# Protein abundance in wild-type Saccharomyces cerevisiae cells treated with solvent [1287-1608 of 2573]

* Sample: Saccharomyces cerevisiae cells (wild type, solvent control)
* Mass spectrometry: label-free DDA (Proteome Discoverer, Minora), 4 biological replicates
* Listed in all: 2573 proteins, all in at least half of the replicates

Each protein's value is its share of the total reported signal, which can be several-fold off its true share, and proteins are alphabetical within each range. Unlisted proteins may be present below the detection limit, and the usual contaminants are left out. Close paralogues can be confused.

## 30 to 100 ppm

| Gene name | Protein name |
| --- | --- |
| AIM29 | Altered inheritance rate of mitochondria protein 29 |
| AIM36 | Altered inheritance of mitochondria protein 36, mitochondrial |
| AIM6 | Altered inheritance of mitochondria protein 6 |
| ALY2 | Arrestin-related trafficking adapter 3 |
| ANT1 | Peroxisomal adenine nucleotide transporter 1 |
| APD1 | Actin patches distal protein 1 |
| APL4 | AP-1 complex subunit gamma-1 |
| APS3 | AP-3 complex subunit sigma |
| ARC15 | Actin-related protein 2/3 complex subunit 5 |
| ARF2 | ADP-ribosylation factor 2 |
| ARL1 | ADP-ribosylation factor-like protein 1 |
| ARO7 | Chorismate mutase |
| ARP9 | Actin-like protein ARP9 |
| ASM4 | Nucleoporin ASM4 |
| AST2 | Protein AST2 |
| ATG1 | Serine/threonine-protein kinase ATG1 |
| ATG27 | Autophagy-related protein 27 |
| ATG42 | Vacuolar serine-type carboxypeptidase ATG42 |
| ATO2 | Ammonia transport outward protein 2 |
| ATP11 | Protein ATP11, mitochondrial |
| BCH1 | Protein BCH1 |
| BOI2 | BEM1-interacting protein 2 |
| BRX1 | Ribosome biogenesis protein BRX1 |
| CAB4 | Phosphopantetheine adenylyltransferase |
| CAF40 | Protein CAF40 |
| CCR4 | CCR4-Not complex 3'-5'-exoribonuclease subunit Ccr4 |
| CDC42 | Cell division control protein 42 |
| CEX1 | Cytoplasmic export protein 1 |
| CHA1 | Catabolic L-serine/threonine dehydratase |
| CHS5 | Chitin biosynthesis protein CHS5 |
| CIC1 | Proteasome-interacting protein CIC1 |
| CLC1 | Clathrin light chain |
| COA1 | Cytochrome c oxidase assembly factor 1 |
| COQ1 | Hexaprenyl pyrophosphate synthase, mitochondrial |
| COQ11 | MIOREX complex component 2 |
| COX12 | Cytochrome c oxidase subunit 12, mitochondrial |
| COX9 | Cytochrome c oxidase subunit 9, mitochondrial |
| CRG1 | Probable S-adenosylmethionine-dependent methyltransferase CRG1 |
| DAP2 | Dipeptidyl aminopeptidase B |
| DBP7 | ATP-dependent RNA helicase DBP7 |
| DBP9 | ATP-dependent RNA helicase DBP9 |
| DDI1 | DNA damage-inducible protein 1 |
| DET1 | Broad-range acid phosphatase DET1 |
| DID2 | Vacuolar protein-sorting-associated protein 46 |
| DIS3 | Exosome complex exonuclease DIS3 |
| DLD3 | D-2-hydroxyglutarate--pyruvate transhydrogenase DLD3 |
| DOG2 | 2-deoxyglucose-6-phosphate phosphatase 2 |
| DOT5 | Peroxiredoxin DOT5 |
| DUG2 | Probable di- and tripeptidase DUG2 |
| DUT1 | Deoxyuridine 5'-triphosphate nucleotidohydrolase |
| EAP1 | Protein EAP1 |
| ECM21 | Protein ECM21 |
| ELO1 | Fatty acid elongase 1 |
| EMC2 | ER membrane protein complex subunit 2 |
| EMG1 | Ribosomal RNA small subunit methyltransferase NEP1 |
| EMP46 | Protein EMP46 |
| END3 | Actin cytoskeleton-regulatory complex protein END3 |
| ENT4 | Epsin-4 |
| ENT5 | Epsin-5 |
| EPS1 | ER-retained PMA1-suppressing protein 1 |
| ERG24 | Delta(14)-sterol reductase ERG24 |
| ERG27 | 3-keto-steroid reductase ERG27 |
| ERG4 | Delta(24(24(1)))-sterol reductase ERG4 |
| ERG8 | Phosphomevalonate kinase |
| ERV25 | Endoplasmic reticulum vesicle protein 25 |
| EXG1 | Glucan 1,3-beta-glucosidase I/II |
| FAA2 | Long-chain-fatty-acid--CoA ligase 2 |
| FAR8 | Factor arrest protein 8 |
| FDC1 | Ferulic acid decarboxylase 1 |
| FMP46 | Putative redox protein FMP46, mitochondrial |
| FOL2 | GTP cyclohydrolase 1 |
| FPR4 | FK506-binding protein 4 |
| FRE7 | Ferric/cupric reductase transmembrane component 7 |
| FSH1 | Family of serine hydrolases 1 |
| FSH3 | Family of serine hydrolases 3 |
| FUB1 | Silencing boundary-establishment protein FUB1 |
| FUN19 | SWIRM domain-containing protein FUN19 |
| GAC1 | Serine/threonine-protein phosphatase 1 regulatory subunit GAC1 |
| GAR1 | H/ACA ribonucleoprotein complex subunit GAR1 |
| GCD2 | Translation initiation factor eIF2B subunit delta |
| GCS1 | ADP-ribosylation factor GTPase-activating protein GCS1 |
| GDH1 | NADP-specific glutamate dehydrogenase 1 |
| GEP4 | Phosphatidylglycerophosphatase GEP4, mitochondrial |
| GID7 | GID complex subunit 7 |
| GID8 | GID complex subunit 8 |
| GIS2 | Zinc finger protein GIS2 |
| GLO4 | Hydroxyacylglutathione hydrolase, mitochondrial |
| GNA1 | Glucosamine 6-phosphate N-acetyltransferase |
| GPI16 | GPI transamidase component GPI16 |
| GSP1 | GTP-binding nuclear protein GSP1/CNR1 |
| GTR2 | GTP-binding protein GTR2 |
| GYL1 | Probable GTPase-activating protein GYL1 |
| GYP5 | GTPase-activating protein GYP5 |
| HAM1 | Inosine triphosphate pyrophosphatase |
| HAT1 | Histone acetyltransferase type B catalytic subunit |
| HCA4 | ATP-dependent RNA helicase HCA4 |
| HIS1 | ATP phosphoribosyltransferase |
| HMO1 | High mobility group protein 1 |
| HOG1 | Mitogen-activated protein kinase HOG1 |
| HRB1 | Serine/arginine (SR)-type shuttling mRNA binding protein HRB1 |
| HSE1 | Class E vacuolar protein-sorting machinery protein HSE1 |
| HSP150 | Cell wall mannoprotein HSP150 |
| IKI3 | Elongator complex protein 1 |
| IMD4 | Inosine-5'-monophosphate dehydrogenase 4 |
| IMG1 | Large ribosomal subunit protein bL19m |
| IOC3 | ISWI one complex protein 3 |
| IRC15 | Increased recombination centers protein 15 |
| ISM1 | Isoleucine--tRNA ligase, mitochondrial |
| ISN1 | IMP-specific 5'-nucleotidase 1 |
| IVY1 | Protein IVY1 |
| KAE1 | tRNA N6-adenosine threonylcarbamoyltransferase |
| KAP104 | Importin subunit beta-2 |
| KEL1 | Kelch repeat-containing protein 1 |
| KNS1 | Dual specificity protein kinase KNS1 |
| KRE2 | Glycolipid 2-alpha-mannosyltransferase |
| KRE33 | RNA cytidine acetyltransferase |
| LCP5 | U3 small nucleolar ribonucleoprotein protein LCP5 |
| LHS1 | Heat shock protein 70 homolog LHS1 |
| LOC1 | 60S ribosomal subunit assembly/export protein LOC1 |
| LSM12 | Protein LSM12 |
| LST8 | Target of rapamycin complex subunit LST8 |
| MAF1 | Repressor of RNA polymerase III transcription MAF1 |
| MAK11 | Protein MAK11 |
| MAK5 | ATP-dependent RNA helicase MAK5 |
| MCM2 | DNA replication licensing factor MCM2 |
| MCM5 | Minichromosome maintenance protein 5 |
| MDL2 | ATP-dependent permease MDL2, mitochondrial |
| MDM20 | N-terminal acetyltransferase B complex subunit MDM20 |
| MDR1 | GTPase-activating protein GYP2 |
| MET12 | Methylenetetrahydrofolate reductase 1 |
| MET18 | DNA repair/transcription protein MET18/MMS19 |
| MET22 | 3'(2'),5'-bisphosphate nucleotidase |
| MET5 | Sulfite reductase [NADPH] subunit beta |
| MEX67 | mRNA export factor MEX67 |
| MHP1 | MAP-homologous protein 1 |
| MLC1 | Myosin light chain 1 |
| MPC3 | Mitochondrial pyruvate carrier 3 |
| MPD1 | Protein disulfide-isomerase MPD1 |
| MPD2 | Protein disulfide isomerase MPD2 |
| MRN1 | RNA-binding protein MRN1 |
| MRP20 | Large ribosomal subunit protein uL23m |
| MRP51 | Small ribosomal subunit protein bS1m |
| MRPL16 | Large ribosomal subunit protein uL16m |
| MRPL40 | Large ribosomal subunit protein uL24m |
| MRPL6 | Large ribosomal subunit protein uL6m |
| MRPL8 | Large ribosomal subunit protein bL17m |
| MRPS17 | Small ribosomal subunit protein uS17m |
| MRPS35 | Small ribosomal subunit protein mS45 |
| MRS6 | Rab proteins geranylgeranyltransferase component A |
| MRT4 | Ribosome assembly factor MRT4 |
| MST1 | Threonine--tRNA ligase, mitochondrial |
| MSY1 | Tyrosine--tRNA ligase, mitochondrial |
| MXR1 | Peptide methionine sulfoxide reductase |
| NAM7 | ATP-dependent helicase NAM7 |
| NAT2 | Putative N-terminal acetyltransferase 2 |
| NGR1 | Negative growth regulatory protein NGR1 |
| NHP2 | H/ACA ribonucleoprotein complex subunit NHP2 |
| NNT1 | Protein N-terminal and lysine N-methyltransferase EFM7 |
| NOP12 | Nucleolar protein 12 |
| NOP9 | Nucleolar protein 9 |
| NPA3 | GPN-loop GTPase 1 |
| NPL4 | Nuclear protein localization protein 4 |
| NSA1 | Ribosome biogenesis protein NSA1 |
| NUC1 | Mitochondrial nuclease |
| NUP49 | Nucleoporin NUP49/NSP49 |
| OPI3 | Phosphatidyl-N-methylethanolamine N-methyltransferase |
| OSH6 | Oxysterol-binding protein homolog 6 |
| OST1 | Dolichyl-diphosphooligosaccharide--protein glycosyltransferase subunit 1 |
| OST3 | Dolichyl-diphosphooligosaccharide--protein glycosyltransferase subunit 3 |
| PAC10 | Prefoldin subunit 3 |
| PER33 | Pore and endoplasmic reticulum protein of 33 kDa |
| PET123 | Small ribosomal subunit protein mS26 |
| PFK26 | 6-phosphofructo-2-kinase 1 |
| PHO8 | Repressible alkaline phosphatase |
| PHO85 | Cyclin-dependent protein kinase PHO85 |
| PIS1 | CDP-diacylglycerol--inositol 3-phosphatidyltransferase |
| PNG1 | Peptide-N(4)-(N-acetyl-beta-glucosaminyl)asparagine amidase |
| PNP1 | Purine nucleoside phosphorylase |
| PPA2 | Inorganic pyrophosphatase, mitochondrial |
| PRI1 | DNA primase small subunit |
| PRS2 | Ribose-phosphate pyrophosphokinase 2 |
| PRS4 | Ribose-phosphate pyrophosphokinase 4 |
| PSG1 | PMA1 stabilization in the Golgi protein 1 |
| PTA1 | Pre-tRNA-processing protein PTA1 |
| PTC2 | Protein phosphatase 2C homolog 2 |
| PTC3 | Protein phosphatase 2C homolog 3 |
| PTC4 | Protein phosphatase 2C homolog 4 |
| PUP3 | Proteasome subunit beta type-3 |
| PUS1 | tRNA pseudouridine synthase 1 |
| PWP2 | Periodic tryptophan protein 2 |
| RAP1 | DNA-binding protein RAP1 |
| RBD2 | Rhomboid-type serine protease 2 |
| RBG1 | Ribosome-interacting GTPase 1 |
| RCF2 | Respiratory supercomplex factor 2, mitochondrial |
| RCK2 | Serine/threonine-protein kinase RCK2 |
| RER1 | Protein RER1 |
| RET3 | Coatomer subunit zeta |
| RFA2 | Replication factor A protein 2 |
| RFC3 | Replication factor C subunit 3 |
| RIB1 | GTP cyclohydrolase-2 |
| RIM11 | Serine/threonine-protein kinase RIM11/MSD1 |
| RKM4 | Ribosomal lysine N-methyltransferase 4 |
| RLP7 | Ribosome biogenesis protein RLP7 |
| RNR1 | Ribonucleoside-diphosphate reductase large chain 1 |
| ROD1 | Protein ROD1 |
| ROY1 | Non-SCF-type F-box protein ROY1 |
| RPA43 | DNA-directed RNA polymerase I subunit RPA43 |
| RPA49 | DNA-directed RNA polymerase I subunit RPA49 |
| RPE1 | Ribulose-phosphate 3-epimerase |
| RPL15B | Large ribosomal subunit protein eL15B |
| RPL31A | Large ribosomal subunit protein eL31A |
| RPL9B | Large ribosomal subunit protein uL6B |
| RPN14 | 26S proteasome regulatory subunit RPN14 |
| RPP2A | Large ribosomal subunit protein P2A |
| RPS30B | Small ribosomal subunit protein eS30B |
| RQC2 | Ribosome quality control complex subunit 2 |
| RRB1 | Ribosome assembly protein RRB1 |
| RRF1 | Ribosome-recycling factor, mitochondrial |
| RRP45 | Exosome complex component RRP45 |
| RRP6 | Exosome complex exonuclease RRP6 |
| RSC3 | Chromatin structure-remodeling complex protein RSC3 |
| RSM28 | Small ribosomal subunit protein mS46 |
| RTT103 | Regulator of Ty1 transposition protein 103 |
| SCD6 | Protein SCD6 |
| SCH9 | Serine/threonine-protein kinase SCH9 |
| SEC1 | Protein transport protein SEC1 |
| SEC16 | COPII coat assembly protein SEC16 |
| SEH1 | Nucleoporin SEH1 |
| SGN1 | RNA-binding protein SGN1 |
| SGV1 | Serine/threonine-protein kinase BUR1 |
| SHB17 | Sedoheptulose 1,7-bisphosphatase |
| SHR3 | Secretory component protein SHR3 |
| SHY1 | Cytochrome oxidase assembly protein SHY1 |
| SIN3 | Transcriptional regulatory protein SIN3 |
| SIP2 | SNF1 protein kinase subunit beta-2 |
| SIP5 | Protein SIP5 |
| SIS2 | Phosphopantothenoylcysteine decarboxylase subunit SIS2 |
| SLM1 | Phosphatidylinositol 4,5-bisphosphate-binding protein SLM1 |
| SMB1 | Small nuclear ribonucleoprotein-associated protein B |
| SMC1 | Structural maintenance of chromosomes protein 1 |
| SMI1 | Cell wall assembly regulator SMI1 |
| SNX4 | Sorting nexin-4 |
| SNZ3 | Probable pyridoxal 5'-phosphate synthase subunit SNZ3 |
| SOL1 | 6-phosphogluconolactonase-like protein 1 |
| SPB4 | ATP-dependent rRNA helicase SPB4 |
| SPT23 | Protein SPT23 |
| SQT1 | Ribosome assembly protein SQT1 |
| SRB2 | Mediator of RNA polymerase II transcription subunit 20 |
| SRO9 | RNA-binding protein SRO9 |
| SSO1 | Protein SSO1 |
| SSP120 | Protein SSP120 |
| STV1 | V-type proton ATPase subunit a, Golgi isoform |
| SUI1 | Eukaryotic translation initiation factor eIF-1 |
| SVP26 | Protein SVP26 |
| SWI3 | SWI/SNF complex subunit SWI3 |
| SWP1 | Dolichyl-diphosphooligosaccharide--protein glycosyltransferase subunit SWP1 |
| TAF12 | SAGA complex/transcription factor TFIID complex subunit TAF12 |
| TAF14 | Transcription initiation factor TFIID subunit 14 |
| TAF5 | SAGA complex/transcription factor TFIID complex subunit TAF5 |
| THI12 | 4-amino-5-hydroxymethyl-2-methylpyrimidine phosphate synthase THI12 |
| TIM17 | Mitochondrial import inner membrane translocase subunit TIM17 |
| TMA108 | Protein TMA108 |
| TMA46 | Translation machinery-associated protein 46 |
| TMT1 | Trans-aconitate 3-methyltransferase |
| TOS1 | Probable circularly permuted 1,3-beta-glucanase TOS1 |
| TPM1 | Tropomyosin-1 |
| TRP4 | Anthranilate phosphoribosyltransferase |
| TRR2 | Thioredoxin reductase 2, mitochondrial |
| TVP18 | Golgi apparatus membrane protein TVP18 |
| TY1A-BL | Transposon Ty1-BL Gag polyprotein |
| UBA2 | Ubiquitin-activating enzyme E1-like |
| UBC13 | Ubiquitin-conjugating enzyme E2 13 |
| UBP1 | Ubiquitin carboxyl-terminal hydrolase 1 |
| UBX7 | UBX domain-containing protein 7 |
| UFD2 | E4 ubiquitin-protein ligase UFD2 |
| UGO1 | Mitochondrial fusion and transport protein UGO1 |
| UIP4 | ULP1-interacting protein 4 |
| UPF3 | Nonsense-mediated mRNA decay protein 3 |
| URE2 | Transcriptional regulator URE2 |
| UTP15 | U3 small nucleolar RNA-associated protein 15 |
| UTP22 | U3 small nucleolar RNA-associated protein 22 |
| UTP4 | U3 small nucleolar RNA-associated protein 4 |
| VAC14 | Vacuole morphology and inheritance protein 14 |
| VPS17 | Vacuolar protein sorting-associated protein 17 |
| VPS27 | Vacuolar protein sorting-associated protein 27 |
| VPS5 | Vacuolar protein sorting-associated protein 5 |
| YCR090C | UPF0587 protein YCR090C |
| YER010C | 4-hydroxy-4-methyl-2-oxoglutarate aldolase |
| YGL082W | Uncharacterized protein YGL082W |
| YGL185C | Putative 2-hydroxyacid dehydrogenase YGL185C |
| YGR111W | Uncharacterized protein YGR111W |
| YGR127W | Uncharacterized protein YGR127W |
| YGR210C | Uncharacterized GTP-binding protein YGR210C |
| YIL055C | Uncharacterized protein YIL055C |
| YJR142W | Uncharacterized protein YJR142W |
| YKL033W-A | Probable pseudouridine-5'-phosphatase YKL033W-A |
| YKL091C | CRAL-TRIO domain-containing protein YKL091C |
| YKR070W | Mitochondrial hydrolase YKR070W |
| YLH47 | LETM1 domain-containing protein YLH47, mitochondrial |
| YLR225C | Uncharacterized SVF1-like protein YLR225C |
| YLR460C | Uncharacterized protein YLR460C |
| YNL035C | Uncharacterized WD repeat-containing protein YNL035C |
| YNL195C | Uncharacterized protein YNL195C |
| YOR131C | Uncharacterized hydrolase YOR131C |
| YPD1 | Phosphorelay intermediate protein YPD1 |
| YPK1 | Serine/threonine-protein kinase YPK1 |
| YPL067C | Uncharacterized protein YPL067C |
| YPP1 | Cargo-transport protein YPP1 |
| YPT32 | GTP-binding protein YPT32/YPT11 |
| YRB2 | Ran-specific GTPase-activating protein 2 |
| YSC84 | Protein YSC84 |
| ZRC1 | Vacuolar zinc transporter ZRC1 |

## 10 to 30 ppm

| Symbol | Name |
| --- | --- |
| CBC2 | Nuclear cap-binding protein subunit 2 |
| CWH43 | Protein CWH43 |
| IES6 | Chromatin-remodeling complex subunit IES6 |
| ISW1 | ISWI chromatin-remodeling complex ATPase ISW1 |
| MCP2 | ABC1 family protein MCP2 |
| RCL1 | rRNA processing protein RCL1 |
| RIM2 | Mitochondrial pyrimidine nucleotide transporter RIM2 |
| SMD2 | Small nuclear ribonucleoprotein Sm D2 |
| SVF1 | Ceramide-binding protein SVF1 |
| TOA2 | Transcription initiation factor IIA subunit 2 |